## Probable ubiquitin carboxyl-terminal hydrolase 1 (uch1) in Schizosaccharomyces pombe [Q10171]

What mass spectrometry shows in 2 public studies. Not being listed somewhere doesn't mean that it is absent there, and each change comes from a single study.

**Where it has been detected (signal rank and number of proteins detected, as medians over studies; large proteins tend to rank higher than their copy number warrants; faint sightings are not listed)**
- cultured cells; rank 2000 of 3600 (1 study)

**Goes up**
- phosphate-free medium for 8 h vs before starvation — Schizosaccharomyces pombe whole-cell lysates — 1.3-fold
- phosphate-free medium for 12 h vs before starvation — Schizosaccharomyces pombe whole-cell lysates — 1.4-fold
- phosphate-free medium for 24 h vs before starvation — Schizosaccharomyces pombe whole-cell lysates — 1.6-fold